**Bordetella pertussis rpmA (Large ribosomal subunit protein bL27) [Q7VZX5]**

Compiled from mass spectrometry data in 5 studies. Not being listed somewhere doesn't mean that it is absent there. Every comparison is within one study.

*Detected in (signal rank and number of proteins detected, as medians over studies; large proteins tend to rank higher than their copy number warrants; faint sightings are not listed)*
• cultured cells  no. 420 of 1500 (4 studies, 73 to 950)

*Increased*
• Bordetella pertussis Tohama I cultured in Steiner-Scholte medium; hfq deletion vs wild type, both in iron-depleted medium: 1.6x (n=4)

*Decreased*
• Bordetella pertussis Tohama I bacterial cells grown in Stainer-Scholte medium; JN1 rplN 5'-UTR mutant vs wild type: 2.1x (n=3)
• Bordetella pertussis Tohama I cells from batch bioreactor cultures in chemically defined Stainer-Scholte-derived medium; 18 h 45 min vs 12 h of batch culture: 1.6x (n=3)